Chlorocebus sabaeus CENPF – Centromere protein F

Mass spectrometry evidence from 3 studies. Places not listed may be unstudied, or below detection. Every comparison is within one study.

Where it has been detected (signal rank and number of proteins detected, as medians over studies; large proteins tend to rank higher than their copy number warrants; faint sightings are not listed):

Vero E6 cells (Chlorocebus sabaeus with Severe acute respiratory syndrome coronavirus 2): rank 2100 of 4300 (1 study)
COS-7 cells: rank 3200 of 7900 (1 study)
Vero E6 cells: rank 4100 of 6100 (1 study)

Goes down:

SARS-CoV-2 infection (24 h) vs mock [Vero E6 African green monkey kidney cells]: 1.5-fold (n=3)